**Protein spinster homolog 1 (Spns1), Mus musculus**

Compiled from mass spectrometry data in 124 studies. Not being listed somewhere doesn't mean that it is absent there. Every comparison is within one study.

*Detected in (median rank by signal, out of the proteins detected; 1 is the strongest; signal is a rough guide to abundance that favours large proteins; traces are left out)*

MIN6 cells | #670 of 8300 (1 study)
liver-recruited macrophages | #520 of 4600 (1 study)
IMG microglial cells | #1400 of 7700 (2 studies, 1300 to 1500)
blastocyst | #1100 of 5100 (2 studies, 720 to 1500)
hepatoma cells | #2200 of 8600 (1 study)
alveolar macrophages | #1600 of 4000 (1 study)
gonadal white adipocytes | #2300 of 7600 (1 study)
J774A.1 cells | #2200 of 5900 (1 study)
BV-2 cells | #2300 of 6200 (3 studies, 2200 to 3600)
lymph node fibroblastic reticular cells | #1600 of 2800 (1 study)
immortalized bone marrow-derived macrophages | #2300 of 5600 (2 studies, 1300 to 3200)
mast cells | #2500 of 6600 (1 study)
splenic red pulp macrophages | #2600 of 6400 (1 study)
cultured microglia | #2700 of 7000 (1 study)
podocytes | #3000 of 7400 (1 study)
tenocytes | #2900 of 6200 (1 study)
spinal cord stem cell cultures | #3300 of 7700 (1 study)
RAW264.7 cells | #2700 of 5300 (3 studies, 2500 to 3400)
CGR8 cells | #2900 of 6000 (1 study)
neural stem cells | #3100 of 6500 (2 studies, 2800 to 3400)
cardiac outflow tract | #3000 of 6200 (1 study)
pancreatic cancer cells | #3200 of 7100 (1 study)
hippocampal neurons | #3500 of 8000 (1 study)
mixed forebrain culture | #2300 of 3300 (1 study)
embryonic fibroblasts | #3600 of 8200 (5 studies, 2500 to 5000)
bone marrow-derived macrophages | #3200 of 6200 (6 studies, 1300 to 3700)
primary neurons | #3900 of 9200 (1 study)
intestinal epithelial cells | #3400 of 7300 (1 study)
CD8 T cells | #3500 of 7700 (3 studies, 3200 to 4500)
liver endothelial cells | #2600 of 4100 (1 study)
peritoneal macrophages | #3400 of 6800 (1 study)
reprogrammed hepatocytes | #2600 of 3800 (1 study)
embryonic stem cells | #3500 of 6800 (9 studies, middle half 2300 to 4600)
pancreatic islets | #3900 of 8500 (2 studies, 3900 to 4000)
Hoxb8-derived neutrophils | #2700 of 3900 (1 study)
microglia | #3200 of 5500 (4 studies, 1500 to 4000)
AML cells | #3200 of 5600 (1 study)
GT1-7 cells | #2800 of 4200 (1 study)
ovary | #4000 of 7900 (1 study)
calvarial osteoblasts | #3100 of 4800 (1 study)
cerebellum | #3500 of 6000 (1 study)
liver | #3700 of 6200 (9 studies, middle half 3500 to 3900)
kidney | #4000 of 7300 (4 studies, 3100 to 4600)
heart left ventricle | #3400 of 5000 (1 study)
stomach | #4200 of 7700 (1 study)
brain endothelial cells | #3900 of 6400 (2 studies, 3300 to 4400)
hippocampus | #4000 of 6800 (5 studies, 3600 to 4900)
MEF cells | #3500 of 5100 (1 study)
spinal cord macrophages | #4500 of 8400 (1 study)
dorsal root ganglion | #4600 of 8800 (2 studies, 4000 to 5300)
lung | #4500 of 7900 (5 studies, 2200 to 5500)
spleen | #4600 of 8300 (1 study)
subcutaneous white adipose tissue | #4200 of 6900 (2 studies, 3600 to 4800)
small intestine | #4200 of 6900 (1 study)
cortex | #4100 of 6700 (1 study)
C2C12 cells | #4400 of 7200 (1 study)
brain | #4300 of 6800 (4 studies, 3800 to 4800)
liver sinusoidal endothelial cells | #4200 of 6500 (1 study)
ileum | #4100 of 6100 (1 study)
MutuDC cells | #4200 of 6400 (1 study)
testis | #4500 of 7200 (1 study)
visceral adipose tissue | #5100 of 8700 (1 study)
cerebral cortex | #4600 of 7000 (3 studies, 3900 to 5000)
intestine | #5000 of 8000 (1 study)
thoracic aorta | #5000 of 7900 (1 study)
subcutaneous adipose tissue | #5300 of 8700 (1 study)
brown adipose tissue | #5100 of 7900 (1 study)
fibroblasts | #5100 of 7900 (1 study)
spinal cord | #4800 of 6900 (1 study)
colon | #5600 of 9400 (2 studies, 5500 to 5800)
Hepa 1-6 cells | #5300 of 7800 (1 study)
colon epithelial cells | #5400 of 7700 (1 study)

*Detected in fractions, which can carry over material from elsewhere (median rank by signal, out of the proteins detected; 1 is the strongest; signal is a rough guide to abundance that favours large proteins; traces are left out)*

RAW264.7 cells, phagosomes | #400 of 2800 (1 study)
bone marrow, membranes | #1500 of 8900 (1 study)

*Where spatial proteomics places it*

lysosome | E14TG2a cells

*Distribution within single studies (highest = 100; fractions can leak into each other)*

blastocyst 100, morula 87, 8-cell embryo 35, 4-cell embryo 23, down to MII oocytes 5
BV-2 cells 100, cultured microglia 60, microglia 12

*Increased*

mouse oocytes and preimplantation embryos; 8-cell embryo vs 4-cell embryo: 1.5-fold (n=3)
blastocysts from C57BL/6J female x PWK/PhJ male mice, cultured in vitro from 8-cell embryos vs full-grown oocytes of C57BL/6J female mice; blastocyst vs full-grown oocyte: quantified only in Blastocyst (n=2)
primary CD4+ T cells from mice transduced with an empty vector; CD3/CD28 activation for 48 h vs non-stimulated, empty vector: 1.8-fold (n=4)
mouse E14Tg2a embryonic stem cells; 2iL to serum/LIF for 1 day vs 2iL: 1.9-fold (n=3)
neutrophils differentiated from mouse Hoxb8 cells for 4 days vs mouse Hoxb8 cell-derived progenitors, before differentiation; day 4 neutrophils vs day 0 progenitors, control cells: 2.2-fold (n=3)
liver of mice; liver-specific Lonp1 knockout vs wild type: 1.8-fold (n=3)
quiescent primary lung fibroblasts from mice, grown to confluence in culture; 450 mOsm/l medium vs 350 mOsm/l control, both at 37 °C: 1.5-fold (n=2)
quiescent primary lung fibroblasts from mice, grown to confluence in culture; 32 °C vs 37 °C, both in 350 mOsm/l medium: 1.4-fold (n=2)
cultured primary mouse mast cells; IgE and IL-4 vs untreated: 1.7-fold (n=4)
acutely isolated (CD11b MACS) microglia from mice; Cln3Δex7/8 homozygous vs control, at 3 months of age: 1.6-fold (n=5)
acutely isolated (CD11b MACS) microglia from mice; Cln3Δex7/8 homozygous vs control, at 12 months of age: 1.8-fold (n=4)
mouse oocytes and preimplantation embryos; morula vs 8-cell embryo: 2.4-fold (n=3)
pancreatic islets of female mice; beta-cell Vps41 knockout vs floxed control: 4.1-fold (n=3)

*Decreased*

B cells purified from lymph nodes of adult C57BL/6 mice; anti-IgM + anti-CD40 + IL-4 (40 h) vs naive: 1.5-fold (n=3)
B cells purified from lymph nodes of adult C57BL/6 mice; anti-IgM + IL-4 (40 h) vs naive: 1.6-fold (n=3)
allograft tumors of mouse melanoma cells grown in C57BL/6 mice; Ndufs4 knockout vs non-targeting control: 1.4-fold (n=4)

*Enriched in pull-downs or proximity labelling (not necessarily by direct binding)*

anti-HA pull-downs from immortalized mouse embryonic fibroblasts; LysoTag lysosome IP vs mock IP, wild-type VPS35: 28-fold (n=6)
anti-HA pull-downs from immortalized mouse embryonic fibroblasts; LysoTag lysosome IP vs mock IP, VPS35 D620N: 67-fold (n=6)
anti-HA pull-downs from homozygous VPS35 D620N knock-in mouse embryonic fibroblasts; LysoTag lysosome IP vs mock IP: 17-fold (n=6)
lysosomal immunoprecipitates from doxycycline-inducible Cas9 mouse embryonic fibroblasts expressing TMEM192 tags; TMEM192-3xHA Lyso-IP vs TMEM192-2xFlag control IP: 4.6-fold (n=4)
streptavidin pull-downs from mouse embryonic stem cells stably expressing BirA* fusion proteins; BirA*-LSD1 pull-down vs BirA*-NLS, retinoic acid for 66 h: 2.3-fold (n=4)
phagosome lumen proximity-labeling pull-downs from immortalized mouse bone marrow-derived macrophages; HRP-coated E. coli phagosome labeling vs unlabeled E. coli control: quantified only in HRP E. coli (n=3)
lysosome immunoprecipitates from liver of adult mice; LysoTag (L+) lysosome IP vs control (L-) IP: 66-fold (n=3)
anti-HA lysosome immunoprecipitates from mouse Neuro-2a neuroblastoma cells; TMEM192-3xHA anti-HA LysoIP vs untagged background, cells without human APOE: 120-fold (n=3)
anti-HA lysosome immunoprecipitates from mouse Neuro-2a neuroblastoma cells; TMEM192-3xHA anti-HA LysoIP vs untagged background, cells expressing human APOE3: 22-fold (n=3)
anti-HA lysosome immunoprecipitates from mouse Neuro-2a neuroblastoma cells; TMEM192-3xHA anti-HA LysoIP vs untagged background, cells expressing human APOE4: 210-fold (n=3)

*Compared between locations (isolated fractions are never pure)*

Mus musculus; brain capillary fraction vs whole brain lysate: 1.7-fold higher (n=4)
Mus musculus; dorsal spinal cord vs dorsal root ganglia: 2.6-fold lower (n=6)
mouse neural stem cells; nucleus vs whole cell input: 1.8-fold lower (n=4)

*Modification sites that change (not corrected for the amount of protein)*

S503 phosphorylation (Q8R0G7): ULK1/ULK2 double knockout mouse embryonic fibroblasts; human ULK1 re-expression vs vector control, both starved in HBSS: 8.2-fold higher (n=5)